# Sppl2b – Signal peptide peptidase-like 2B, Mus musculus

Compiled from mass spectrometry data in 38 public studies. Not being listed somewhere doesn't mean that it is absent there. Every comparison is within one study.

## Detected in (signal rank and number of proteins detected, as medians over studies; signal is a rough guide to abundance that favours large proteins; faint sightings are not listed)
sperm: #1500 of 3800 (2 studies, 1100 to 1900)
round spermatids: #2400 of 6100 (2 studies, 1900 to 2900)
hippocampal neurons: #3400 of 8000 (1 study)
testis: #3800 of 8400 (3 studies, 3800 to 6900)
spleen: #3900 of 8300 (2 studies, 3900 to 4000)
MIN6 cells: #4000 of 8300 (1 study)
brain: #3800 of 6900 (5 studies, 2900 to 6600)
cerebral cortex: #4200 of 7000 (1 study)
cerebellum: #4300 of 6900 (1 study)
cortex: #4400 of 6700 (1 study)
IMG microglial cells: #4900 of 8100 (1 study)
cortical neurons: #4700 of 6900 (1 study)
hippocampus: #4700 of 6800 (3 studies, 4300 to 4900)
ML-1 cells: #4800 of 7000 (1 study)
primary neurons: #5800 of 9200 (1 study)
thalamus: #6100 of 8800 (1 study)
kidney: #7300 of 11000 (1 study)

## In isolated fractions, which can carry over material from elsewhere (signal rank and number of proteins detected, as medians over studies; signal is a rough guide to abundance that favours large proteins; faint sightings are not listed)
testis, extracellular vesicles: #98 of 500 (1 study)
B16-F1R2 cells, extracellular vesicles: #220 of 1500 (1 study)
embryonic stem cells, cell surface: #200 of 1000 (1 study)
B16-F1 cells, extracellular vesicles: #260 of 1500 (1 study)
B16-F10 cells, extracellular vesicles: #300 of 1500 (1 study)

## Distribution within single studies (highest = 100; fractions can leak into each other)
fractions of 4T1 cells: motile vesicles 100, small extracellular vesicles 45, 2800 g pellet 25, blebbisomes 23, down to large extracellular vesicles 17

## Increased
primary B cells from mouse lymph nodes | activated vs naive | 1.7-fold (n=3)
membrane fraction of bone marrow cells from INR leukemic mice co-cultured with bone marrow endothelial cells | Compound 27 Elovl1 inhibitor (7 days) vs vehicle | 1.6-fold (n=3)
primary CD4+ T cells from mice transduced with an empty vector | CD3/CD28 activation for 24 h vs non-stimulated, empty vector | 1.5-fold (n=4)
primary CD4+ T cells from mice transduced with an empty vector | CD3/CD28 activation for 48 h vs non-stimulated, empty vector | 2.3-fold (n=4)
EpCAM+ colonic epithelial cells sorted from distal colon of C57BL/6 mice | wild-type C. rodentium-attached cells (6 dpi) vs uninfected | 1.5-fold (n=3)
EpCAM+ colonic epithelial cells sorted from distal colon of C57BL/6 mice | CRM12 C. rodentium-attached cells (6 dpi) vs uninfected | 1.4-fold (n=3)
cultured primary mouse mast cells | IgE and IL-4 vs untreated | 1.8-fold (n=4)
sorted male germ cells from mouse testis | round spermatids vs late diplotene spermatocytes | 1.8-fold (n=3)
sorted male germ cells from mouse testis | zygotene vs leptotene spermatocytes | quantified only in Zygotene (n=3)
sorted male germ cells from mouse testis | early diplotene vs late pachytene spermatocytes | 2.1-fold (n=3)

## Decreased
tibial bone marrow of adult male C57BL/6JCrl mice | adenine-induced chronic kidney disease vs control diet, both vehicle-treated | 1.7-fold (n=5)
brain of C57BL/6J mice | 4 weeks vs 1 week of age | 2.7-fold (n=9)
RAW264.7-Dox-Cas9 mouse macrophage cells with Cas9 induced by doxycycline | Psmb7 knockout vs ROSA control knockout, both stimulated with LPS | 1.7-fold (n=3)
spleen of C57BL/6J mice | 4 weeks vs 1 week of age | 2.6-fold (n=10)

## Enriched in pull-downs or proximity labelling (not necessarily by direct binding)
anti-HA pull-downs from immortalized mouse embryonic fibroblasts | LysoTag lysosome IP vs mock IP, wild-type VPS35 | 9.8-fold (n=6)
anti-HA pull-downs from homozygous VPS35 D620N knock-in mouse embryonic fibroblasts | LysoTag lysosome IP vs mock IP | 8.6-fold (n=6)
acyl-biotin exchange pull-downs from immortalized mouse bone marrow-derived macrophages | hydroxylamine-treated vs no-hydroxylamine control, untreated cells | quantified only in untreated HA+ (n=3)
acyl-biotin exchange pull-downs from immortalized mouse bone marrow-derived macrophages | hydroxylamine-treated vs no-hydroxylamine control, LPS-stimulated cells | quantified only in LPS HA+ (n=3)
anti-HA lysosome immunoprecipitates from mouse Neuro-2a neuroblastoma cells | TMEM192-3xHA anti-HA LysoIP vs untagged background, cells without human APOE | 19-fold (n=3)

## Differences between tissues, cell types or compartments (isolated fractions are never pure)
extracellular vesicles from mouse 4T1 breast cancer cells | MoVes vs small EVs | 2.2-fold higher (n=3)
extracellular vesicles from mouse 4T1 breast cancer cells | MoVes vs large EVs | 4.3-fold higher (n=3)